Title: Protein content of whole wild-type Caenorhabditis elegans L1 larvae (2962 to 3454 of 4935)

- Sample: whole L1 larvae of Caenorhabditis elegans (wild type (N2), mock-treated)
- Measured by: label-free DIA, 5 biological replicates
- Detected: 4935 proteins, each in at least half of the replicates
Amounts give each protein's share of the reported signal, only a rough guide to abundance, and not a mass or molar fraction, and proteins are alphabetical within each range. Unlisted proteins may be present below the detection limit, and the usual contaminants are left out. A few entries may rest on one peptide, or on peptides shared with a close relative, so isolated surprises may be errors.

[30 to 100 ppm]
- abhd-3.1, ABHydrolase Domain containing homolog
- acy-1, Adenylyl CYclase
- alkb-8, ALKylated DNA repair protein AlkB homolog
- apb-3, AP-3 complex subunit beta
- ari-1.1, E3 ubiquitin-protein ligase ari-1.1
- arrd-7, ARRestin Domain protein
- B0261.8, Uncharacterized protein
- B0280.13, WH1 domain-containing protein
- bcs-1, BCS1 (Mitochondrial chaperone) homolog
- C04F5.8, tRNA (guanine(46)-N(7))-methyltransferase
- C07E3.3, SH2 domain-containing protein
- C07H6.2, E3 ubiquitin-protein ligase PPP1R11
- C08F8.2, ATP-dependent RNA helicase SUV3 homolog, mitochondrial
- C14B1.8, FGFR1 oncogene partner 2 homolog
- C18E9.5, Conserved domain protein
- C24H11.5, Gem-associated protein 7
- C25F9.4, SNF2 N-terminal domain-containing protein
- C26B2.7, Cytochrome c oxidase assembly protein COX20, mitochondrial
- C26C6.9, GOLD domain-containing protein
- C27D6.12, Secreted protein
- C30F12.2, ATPase N2B
- C30H6.9, Altered inheritance of mitochondria protein 36, mitochondrial
- C33E10.10, DeHydrogenases, Short chain
- C33H5.8, RNA polymerase II-associated protein 3
- C34B2.5, TPR_REGION domain-containing protein
- C34F6.10, Fibronectin type-III domain-containing protein
- C39E9.12, SAP domain-containing protein
- C44H4.4, Chorein N-terminal domain-containing protein
- C49A9.6, MATH (Meprin-associated Traf homology) domain containing
- ccb-1, Calcium Channel, Beta subunit
- cdr-7, CaDmium Responsive
- cebp-1, CCAAT/enhancer-binding protein homolog 1
- cec-10, C.Elegans Chromodomain protein
- cel-1, mRNA-capping enzyme
- clec-10, C-type LECtin
- clec-150, C-type LECtin
- clec-83, C-type LECtin
- clec-85, C-type LECtin
- clh-5, Chloride channel protein
- cogc-5, Conserved Oligomeric Golgi (COG) Component
- crml-1, CARMIL (Capping, ARp2/3, Myosin I Linker protein) homolog
- cyld-1, CYLinDromatosis (Human disease gene) homolog
- cyp-33c7, CYtochrome P450 family
- D1043.1, Integrator complex subunit 7
- D2023.6, ABC1 atypical kinase-like domain-containing protein
- daf-14, Smad-related protein daf-14
- daf-4, Cell surface receptor daf-4
- dcap-2, m7GpppN-mRNA hydrolase dcap-2
- denn-4, DENN domain type RAB GEF
- dmd-6, DM (Doublesex/MAB-3) Domain family
- dnj-14, DNaJ domain (Prokaryotic heat shock protein)
- dnj-18, DNaJ domain (Prokaryotic heat shock protein)
- drap-1, DRAP1 corepressor homolog
- dro-1, DR1 (One) transcription factor family
- dsh-1, DiSHevelled related
- dus-2, DihydroUridine Synthase two homolog
- egrh-1, Early growth response factor homolog 1
- ekl-4, DNA methyltransferase 1-associated protein 1
- emc-3, ER membrane protein complex subunit 3
- F08G12.1, Rab-like protein 6
- F09E5.11, Transmembrane protein 199
- F09F7.5, CRIB domain-containing protein
- F10C2.5, alpha-1,2-Mannosidase
- F10E9.11, rRNA-processing protein FYV7
- F13B12.6, SH2 domain-containing protein
- F13D11.4, NAD-dependent epimerase/dehydratase domain-containing protein
- F15E6.6, Xanthine dehydrogenase
- F16F9.4, Alpha/beta hydrolase fold-3 domain-containing protein
- F17H10.2, MARVEL domain-containing protein
- F19C7.2, Serine protease K12H4.7
- F23F1.5, Snurportin-1
- F23H11.4, Rho-GAP domain-containing protein
- F25B4.7, ADP/ATP translocase
- F25H2.6, Ceramide transfer protein
- F26G1.5, Domain of unknown function DB domain-containing protein
- F29B9.1, Protein-lysine N-methyltransferase CELE_F29B9.1
- F29B9.5, Thioredoxin domain-containing protein
- F29B9.8, Serpentine Receptor, class T
- F32A7.4, Methyltransferase-like protein 17, mitochondrial
- F32B6.3, Pre-mRNA-splicing factor 18
- F33C8.4, KIF-binding protein
- F33H2.2, Protein FAM91A1
- F42C5.4, RING-type domain-containing protein
- F45F2.9, 5'-deoxynucleotidase HDDC2
- F47B7.2, Sulfhydryl oxidase
- F47B8.3, Glutaredoxin domain-containing protein
- F48A11.4, F-box associated domain-containing protein
- F52G3.1, BAT2 N-terminal domain-containing protein
- F53B3.3, CLASP_N domain-containing protein
- F54C9.3, Ovule protein
- F54D8.6, C2H2-type domain-containing protein
- F54G2.1, Uncharacterized protein
- F56A8.9, CAB39 protein
- F56C11.3, Sulfhydryl oxidase
- F57C9.4, C2H2-type domain-containing protein
- F58B3.7, Splicing factor 45
- F59A2.2, Uncharacterized protein
- fbxa-54, F-box A protein
- fkh-7, ForKHead transcription factor family
- flp-12, FMRF-Like Peptide
- fmo-5, Flavin-containing monooxygenase
- gei-1, GEX Interacting protein
- gfi-2, GEI-4 (Four) Interacting protein
- gst-30, Glutathione S-Transferase
- gst-40, Glutathione S-Transferase
- H20J04.9, Methyltransferase domain-containing protein
- H24G06.1, WD_REPEATS_REGION domain-containing protein
- hcp-1, HoloCentric chromosome binding Protein
- hcp-4, CENP-C-like protein HCP-4
- hgap-2, Heterodimeric GTPase Activating Protein subunit
- immp-1, Inner Mitochondrial Membrane Protease
- impk-1, Kinase
- jac-1, Juxtamembrane domain-associated catenin
- jhdm-1, JmjC domain-containing histone demethylation protein 1
- K02C4.5, FCH domain-containing protein
- K02D10.1, Putative NipSnap protein K02D10.1
- K04A8.10, Uncharacterized protein
- K07A12.1, Nulp1-pending protein
- K07E3.2, Non-specific serine/threonine protein kinase
- ldb-1, LIM domain-binding protein 1
- lpr-5, LiPocalin-Related protein
- M106.7, DNA-directed RNA polymerase III subunit RPC9
- M28.8, Protein tweety homolog
- magi-1, MAGI (Membrane Associated Guanylate kinase Inverted) homolog
- mec-18, AMP-binding domain-containing protein
- mel-11, MEL-11
- mel-46, ATP-dependent RNA helicase
- mics-1, Mitochondrial scaffolding protein 1
- mlt-3, SAM domain-containing protein
- mms-19, Yeast MMS related
- mrps-12, Mitochondrial Ribosomal Protein, Small
- nbet-1, BET1 homolog
- nhr-48, Nuclear hormone receptor family member nhr-48
- nhx-2, Na(+)/H(+) exchanger protein 2
- obr-1, Oxysterol-binding protein
- ocrl-1, OCRL (Lowe's oculocerebrorenal syndrome protein) homolog
- orai-1, Protein orai
- pcm-1, Protein-L-isoaspartate O-methyltransferase
- pde-3, Probable 3',5'-cyclic phosphodiesterase pde-3
- pdp-1, Pyruvate Dehydrogenase Phosphatase homolog
- pdr-1, E3 ubiquitin-protein ligase parkin
- perm-3, ER membrane protein complex subunit 4
- pgp-13, P-GlycoProtein related
- pha-1, Pha-1 protein
- phip-1, Protein HIstidine Phosphatase
- pho-7, Intestinal acid PHOsphatase
- pmk-3, Mitogen-activated protein kinase pmk-3
- ppw-2, Piwi-like protein
- pqn-53, Prion-like-(Q/N-rich)-domain-bearing protein
- PRL-1, Putative prenylated protein tyrosine phosphatase
- prmt-6, PRotein arginine MethylTransferase
- ptp-3, Tyrosine-protein phosphatase Lar-like
- pxf-1, Rap guanine nucleotide exchange factor
- R02D3.4, Protein asunder
- R05D3.12, Putative DNA topoisomerase 2, mitochondrial
- R08B4.3, Protein yippee-like
- rabn-5, RABaptiN (Rab effector)
- rbc-2, RaBConnectin related
- reps-1, REPS (RalBP1-associated Eps domain-containing protein) homolog
- sand-1, SAND endocytosis protein family
- sdn-1, Probable syndecan
- sdpn-1, SynDaPiN (Synaptic dynamin binding protein) homolog
- sec-12, Yeast SEC homolog
- sfxn-5, Sideroflexin-5
- skr-20, Skp1-related protein
- slc-36.5, SLC (SoLute Carrier) homolog
- slo-1, Calcium-activated potassium channel slo-1
- snt-4, SyNapTotagmin
- spp-1, SaPosin-like Protein family
- sql-1, Suppressor of gpa-3QL dye-filling defect
- srgp-1, Slit-Robo GAP homolog
- srp-3, Serine or cysteine protease inhibitor
- syx-16, t-SNARE coiled-coil homology domain-containing protein
- syx-18, t-SNARE coiled-coil homology domain-containing protein
- T03F7.7, CRAL-TRIO domain-containing protein
- T04F8.7, SH3 domain-containing protein
- T05C3.6, PLD phosphodiesterase domain-containing protein
- T06F4.1, Uncharacterized protein
- T19B4.5, Uncharacterized protein
- T21D12.12, BPTI/Kunitz inhibitor domain-containing protein
- T21F4.1, Uncharacterized protein
- T23C6.4, Caprin-1_dimer domain-containing protein
- T23F2.2, Uncharacterized protein
- T24B8.2, Charged multivesicular body protein 7
- T25G3.1, DUF4604 domain-containing protein
- T27D12.1, Major facilitator superfamily (MFS) profile domain-containing protein
- T28F3.8, EGF-like domain-containing protein
- tads-1, Temporal Asymmetry between Division of Sister cells
- taf-4, Transcription initiation factor TFIID subunit 4
- tag-179, Dol-P-Glc:Glc(2)Man(9)GlcNAc(2)-PP-Dol alpha-1,2-glucosyltransferase
- tag-257, Protein kinase domain-containing protein
- tag-349, RBR-type E3 ubiquitin transferase
- tat-5, Probable phospholipid-transporting ATPase tat-5
- tba-5, Tubulin alpha chain
- tgn-38, Trans-Golgi Network protein homolog
- tost-1, Protein tost-1
- trpp-5, TRansport Protein Particle
- ttr-23, TransThyretin-Related family domain
- ttr-28, TransThyretin-Related family domain
- ttr-53, TransThyretin-Related family domain
- ubc-26, UBiquitin Conjugating enzyme
- ufd-3, Ubiquitin fusion degradation protein 3 homolog
- ugt-61, UDP-glucuronosyltransferase
- unc-34, WH1 domain-containing protein
- unc-61, Septin
- usp-48, Ubiquitin carboxyl-terminal hydrolase usp-48
- valv-1, Cysteine-rich protein 1
- VC5.2, Laminin EGF-like domain-containing protein
- W02D9.2, Protein YIPF
- W03A5.6, NET domain-containing protein
- W04D2.4, C2H2-type domain-containing protein
- xbx-6, X-BoX promoter element regulated
- Y105E8A.20, Methionine--tRNA ligase, mitochondrial
- Y18H1A.4, Histidine phosphatase family protein
- Y22D7AL.15, LITAF domain-containing protein
- Y32B12B.2, F-box domain-containing protein
- Y38E10A.24, Complex I-B12
- Y39A3CL.3, C4-dicarboxylate ABC transporter
- Y41D4A.6, Glutamyl-tRNA(Gln) amidotransferase subunit A, mitochondrial
- Y43F4B.10, Nucleus
- Y48E1B.3, Geranylgeranyl transferase type-1 subunit beta
- Y49E10.18, Fungal lipase-type domain-containing protein
- Y49E10.21, Conserved oligomeric Golgi complex subunit 7
- Y51H7C.7, Nuclear nucleic acid-binding protein C1D
- Y53G8AM.8, Uncharacterized protein
- Y53G8AR.8, ATP synthase subunit s-like protein
- Y53G8B.1, maleylacetoacetate isomerase
- Y54F10AR.2, Mitochondrial genome maintenance exonuclease 1
- Y54G2A.10, Gliding motility protein GldN
- Y57G11C.43, Protein KTI12 homolog
- Y66D12A.8, STING ER exit protein
- Y67D8A.2, Phosphorylase b kinase regulatory subunit
- Y69H2.7, ATP-dependent DNA helicase
- Y6B3B.9, C2H2-type domain-containing protein
- Y71F9B.9, 3-hydroxyacyl-CoA dehydrogenase
- Y76A2B.5, Methylmalonic aciduria and homocystinuria type D homolog, mitochondrial
- Y92H12BL.5, diphosphoinositol-polyphosphate diphosphatase
- Y95B8A.12, Pleckstrin homology domain-containing family G member 7
- ZC376.3, Carboxylesterase type B domain-containing protein
- ZC477.3, Coiled-coil domain-containing protein 51
- zfp-3, Zinc Finger Protein
- ZK596.1, SXP/RAL-2 family protein Ani s 5-like cation-binding domain-containing protein
- ZK742.3, NADH:flavin oxidoreductase/NADH oxidase N-terminal domain-containing protein
- ZK822.5, Sodium-coupled monocarboxylate transporter 1
- ztf-27, Zinc finger putative Transcription Factor family

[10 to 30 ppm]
- aat-1, Amino Acid Transporter
- abt-4, ABC Transporter family
- abts-3, Anion/Bicarbonate TranSporter family
- acl-3, ACyLtransferase-like
- acl-9, ACyLtransferase-like
- acs-21, Fatty Acid CoA Synthetase family
- algn-13, Asparagine Linked Glycosylation (ALG) homolog, Nematode
- B0001.8, GTP pyrophosphokinase
- B0025.4, Chromatin modification-related protein MEAF6
- B0432.10, Lant_dehydr_C domain-containing protein
- B0432.14, Transposase
- B0432.7, CIP2A N-terminal domain-containing protein
- blos-2, Biogenesis of lysosome-related organelles complex 1 subunit 2
- bmy-1, Boca/MESD chaperone for YWTD beta-propeller-EGF
- brf-1, BRF (Transcription factor) homolog
- brp-1, Bypass of Response to Pheromone in yeast
- C01B10.10, Carboxylesterase type B domain-containing protein
- C01C10.2, Uncharacterized protein C01C10.2
- C04E12.4, PAW domain-containing protein
- C04F12.1, Piwi domain-containing protein
- C05D12.3, EGF-like domain-containing protein
- C06A6.2, MADF domain-containing protein
- C09E7.7, RING-type domain-containing protein
- C10G8.8, HABP4_PAI-RBP1 domain-containing protein
- C13B4.1, DOMON domain-containing protein
- C14B9.8, Probable phosphorylase b kinase regulatory subunit alpha
- C14C6.5, ShKT domain-containing protein
- C16H3.3, INCENP_ARK-bind domain-containing protein
- C17E4.6, Vacuolar protein sorting-associated protein 72 homolog
- C23H5.8, Reelin domain-containing protein
- C24A3.4, Alpha-methylacyl-CoA racemase
- C24H10.1, Clc-like protein
- C25A11.2, BTB domain-containing protein
- C25H3.3, Acyl-coenzyme A thioesterase 13
- C25H3.8, Uncharacterized protein
- C36B1.14, Cysteine-rich PDZ-binding protein
- C42D4.18, Uncharacterized protein
- C45B11.6, Epoxide hydrolase
- C45E5.4, Chondroitin ProteoGlycan
- C47E12.2, ADP/ATP translocase
- C54E4.5, Inositol oxygenase
- C54G4.7, AB hydrolase-1 domain-containing protein
- C55A6.12, THAP4-like heme-binding beta-barrel domain-containing protein
- C56A3.6, EF-hand domain-containing protein
- catp-5, Cation-transporting ATPase catp-5
- ceh-100, C. Elegans Homeobox
- chn-1, C-term of Hsp70-iNteracting protein (CHIP family)
- clec-1, C-type LECtin
- clec-48, C-type LECtin
- clec-52, C-type LECtin
- clec-67, C-type LECtin
- cnt-1, Arf-GAP with ANK repeat and PH domain-containing protein cnt-1
- cnt-2, Arf-GAP with ANK repeat and PH domain-containing protein cnt-2
- col-93, COLlagen
- comt-5, Catechol-O-MethylTransferase family
- cox-10, Protoheme IX farnesyltransferase, mitochondrial
- cpna-3, CoPiNe domain protein, Atypical
- crn-5, Exosome complex component RRP46 homolog
- cutl-10, CUTiclin-Like
- cutl-8, CUTiclin-Like
- cyp-25a6, CYtochrome P450 family
- D2096.9, Neuropeptide-Like Protein
- dgk-4, Diacylglycerol kinase
- dhs-15, DeHydrogenases, Short chain
- dhs-2, DeHydrogenases, Short chain
- dhs-4, DeHydrogenases, Short chain
- die-1, Dorsal Intercalation and Elongation defect
- dnj-2, DnaJ homolog dnj-2
- ech-3, Enoyl-CoA Hydratase
- egl-10, Regulator of G-protein signaling egl-10
- egl-18, Putative transcription factor egl-18
- eor-1, EOR-1
- F07F6.8, Apolipoprotein L3-like
- F08D12.7, T20D4.11-like domain-containing protein
- F09B9.5, SCP domain-containing protein
- F09C8.1, Triacylglycerol lipase
- F11G11.5, Membrane protein BRI3
- F13B6.3, PA14 domain-containing protein
- F13D11.3, Protein-tyrosine-phosphatase
- F13H8.1, Enhancer of polycomb-like protein
- F14F9.4, IBR domain-containing protein
- F14H3.6, Non-structural maintenance of chromosomes element 4
- F22G12.4, ANK_REP_REGION domain-containing protein
- F22G12.5, PH domain-containing protein
- F26A1.1, Non-structural maintenance of chromosomes element 4
- F30A10.9, PIN domain-containing protein
- F33A8.6, PPM-type phosphatase domain-containing protein
- F33G12.7, Uncharacterized protein
- F33H1.4, C2H2-type domain-containing protein
- F36F2.1, Actin-binding Rho-activating protein
- F40H3.1, BTB domain-containing protein
- F41E6.5, FMN hydroxy acid dehydrogenase domain-containing protein
- F44A2.5, MIF4G domain-containing protein
- F44E2.10, Malectin domain-containing protein
- F45F2.10, ANK_REP_REGION domain-containing protein
- F46B6.5, LisH domain-containing protein
- F47G3.4, TIL domain-containing protein
- F48C1.5, DET1- and DDB1-associated protein 1
- F49C12.7, CHK kinase-like domain-containing protein
- F52E1.14, ZP domain-containing protein
- F52G2.3, RSD-2 N-terminal domain-containing protein
- F54D11.4, Uncharacterized protein
- F55A11.6, GST C-terminal domain-containing protein
- F56G4.4, U1-type domain-containing protein
- faah-2, Fatty Acid Amide Hydrolase homolog
- faah-6, Fatty Acid Amide Hydrolase homolog
- fath-1, Fatty acid 2-hydroxylase
- fbxa-14, F-box A protein
- fbxc-51, F-box C protein
- fpn-1.1, FerroPortiN
- fre-1, NADPH-dependent diflavin oxidoreductase 1
- fusm-2, Mitochondrial elongation factor G2
- gfl-1, YEATS domain-containing protein
- gpx-3, Glutathione peroxidase 3
- gpx-6, Glutathione peroxidase
- gpx-7, Glutathione peroxidase
- gst-31, Glutathione S-Transferase
- hint-3, HIstidiNe Triad nucleotide-binding protein
- hmgr-1, 3-hydroxy-3-methylglutaryl coenzyme A reductase
- hpo-12, Uncharacterized protein
- hpo-6, CUB_2 domain-containing protein
- hum-2, Heavy chain, Unconventional Myosin
- imp-3, IntraMembrane Protease (IMPAS) family
- jun-1, Transcription factor jun-1
- K02F6.7, Tudor domain-containing protein
- K07C5.9, Neuropeptide-Like Protein
- K09G1.1, MARVEL domain-containing protein
- K11D12.7, BPTI/Kunitz inhibitor domain-containing protein
- K11H12.4, CUB_2 domain-containing protein
- kbp-1, KNL (Kinetochore null) Binding Protein
- kbrl-1, NF-kappa-B inhibitor-interacting Ras-like protein
- kin-4, Protein KINase
- klp-19, Kinesin-like protein klp-19
- larp-5, LARP (RNA binding La related protein) homolog
- lin-7, Protein lin-7 homolog
- mans-3, alpha-1,2-Mannosidase
- marc-6, MARCH (Membrane-Associated Ring finger (C3HC4)) homolog
- math-4, MATH (Meprin-associated Traf homology) domain containing
- mec-9, Kunitz/Bovine pancreatic trypsin inhibitor domain protein
- mff-2, Mitochondrial Fission Factor
- nars-2, Asparaginyl(N) Amino-acyl tRNA Synthetase
- nstp-10, GDP-fucose transporter
- nstp-5, Nucleotide Sugar TransPorter family
- obr-2, Oxysterol-binding protein
- ooc-3, Chloride channel CLIC-like protein 1
- osm-7, Uncharacterized protein
- pars-2, Prolyl Amino-acyl tRNA Synthetase
- pde-12, PhosphoDiEsterase
- pgp-14, P-glycoprotein 14
- pho-4, Intestinal acid PHOsphatase
- pqn-37, Prion-like-(Q/N-rich)-domain-bearing protein
- pri-1, DNA primase small subunit
- psf-3, PSF (Yeast Partner of Sld Five) conserved replication factor, GINS complex
- R02D3.3, BSD domain-containing protein
- R05H10.3, Dot/Icm T4SS effector
- R08D7.4, Uncharacterized protein
- R08E3.2, Uncharacterized protein
- R13A5.9, Major facilitator superfamily associated domain-containing protein
- R173.3, Carboxylesterase type B domain-containing protein
- R74.8, RING-type domain-containing protein
- rabx-5, RAB eXchange factor
- rgs-3, Regulator of G protein Signaling
- romo-1, (Reactive Oxygen species MOdulator) homolog
- rsd-6, Tudor domain-containing protein
- scav-4, SCAVenger receptor (CD36 family) related
- scm-1, Secretory carrier-associated membrane protein
- set-10, SET (Trithorax/polycomb) domain containing
- sgcb-1, SarcoGlyCan Beta homolog
- slc-25a42, SLC (SoLute Carrier) homolog
- somi-1, Zinc finger protein somi-1
- spat-3, E3 ubiquitin-protein ligase RING2 homolog spat-3
- srf-3, UDP-galactose/UDP-N-acetylglucosamine transporter srf-3
- stau-1, STAUfen (DsRNA binding protein) homolog
- T01E8.8, BPTI/Kunitz inhibitor domain-containing protein
- T04F3.1, Aminotransferase class I/classII large domain-containing protein
- T05H4.10, Nucleolar pre-ribosomal-associated protein 1 C-terminal domain-containing protein
- T05H4.4, NADH-cytochrome b5 reductase
- T06D8.3, Phosphatidic acid phosphatase type 2/haloperoxidase domain-containing protein
- T06E4.12, Intrinsically Disordered Protein, class C
- T07F12.1, Steroid-phosphate phosphatase
- T10H10.2, Sulfhydryl oxidase
- T19A6.1, PQ-loop repeat-containing protein 1
- T19H5.4, Uncharacterized protein T19H5.4
- T20F7.1, C2H2-type domain-containing protein
- T23B12.11, TransThyretin-Related family domain
- T24B8.4, WH2 domain-containing protein
- T28C6.8, Membrane protein BRI3
- taf-10, Transcription initiation factor TFIID subunit 10
- tag-281, Uncharacterized protein
- tag-290, BPTI/Kunitz inhibitor domain-containing protein
- tag-304, CTLH domain-containing protein
- tag-65, SR-related CTD associated factor 6
- tbc-1, TBC (Tre-2/Bub2/Cdc16) domain family
- tbc-3, TBC (Tre-2/Bub2/Cdc16) domain family
- tbcc-1, TuBulin folding Cofactor C homolog
- ubh-2, Ubiquitin carboxyl-terminal hydrolase
- ucp-4, UnCoupling Protein (Mitochondrial substrate carrier)
- ugt-10, UDP-GlucuronosylTransferase
- ugt-2, UDP-GlucuronosylTransferase
- ugt-31, UDP-GlucuronosylTransferase
- ugt-54, UDP-GlucuronosylTransferase
- unc-59, Septin
- usp-50, Ubiquitin Specific Protease
- vav-1, Protein vav-1
- vha-7, V-type proton ATPase 116 kDa subunit a 4
- vnut-1, Vesicular NUcleotide Transporte
- vps-39, Vacuolar protein sorting-associated protein 39 homolog
- vps-51, Vacuolar protein sorting-associated protein 51 homolog
- W03D8.8, BAAT/acyl-CoA thioester hydrolase protein
- W04B5.5, non-specific serine/threonine protein kinase
- W09G3.7, Williams-Beuren syndrome chromosomal region 16 protein
- Y105C5B.5, DUF4440 domain-containing protein
- Y105E8A.14, E3 ubiquitin-protein ligase
- Y17G7B.3, hydroxyacylglutathione hydrolase
- Y37A1B.7, Apple domain-containing protein
- Y38F2AR.3, Complex I assembly factor TIMMDC1, mitochondrial
- Y39A1A.22, Xenotropic and polytropic retrovirus receptor 1 homolog
- Y44A6D.3, Uncharacterized protein
- Y45F3A.9, rRNA methyltransferase 1, mitochondrial
- Y45G5AM.3, FBA_2 domain-containing protein
- Y47G6A.19, Zinc carboxypeptidase A 1
- Y47G6A.5, Tyrosine-protein kinase
- Y50D4B.4, PAW domain-containing protein
- Y50D7A.11, Uncharacterized protein
- Y51H7C.5, Fe2OG dioxygenase domain-containing protein
- Y53F4B.21, HEPN_LA2681 domain-containing protein
- Y53F4B.23, Neuropeptide-Like Protein
- Y53H1B.2, Slit-like 3 protein
- Y54E5B.2, WD_REPEATS_REGION domain-containing protein
- Y59C2A.2, Membralin
- Y61A9LA.11, Transcellular chaperone signaling (X)cross tissue
- Y66D12A.10, MITD1 C-terminal phospholipase D-like domain-containing protein
- Y69H2.3, Follistatin-like domain-containing protein
- Y73C8B.2, AB hydrolase-1 domain-containing protein
- Y75B8A.6, CXXC-type domain-containing protein
- Y75B8A.8, ARC105/Med15 mediator subunit C-terminal domain-containing protein
- Y80D3A.9, DUF833-domain-containing protein
- Y92H12A.2, E3 ubiquitin-protein ligase
- yars-2, Tyrosine--tRNA ligase
- ZC123.4, Protein kinase domain-containing protein
- ZC376.6, INTegrator complex Subunit homolog
- ZC434.7, Cytochrome c oxidase assembly factor 6 homolog
- ZK1128.4, General transcription factor IIH subunit 3
- ZK418.5, BOS complex subunit TMEM147
- ZK856.5, Metallophos domain-containing protein
- ztf-18, Zinc finger putative Transcription Factor family
- ztf-6, Zinc finger protein ztf-6
- ztf-9, Zinc finger putative Transcription Factor family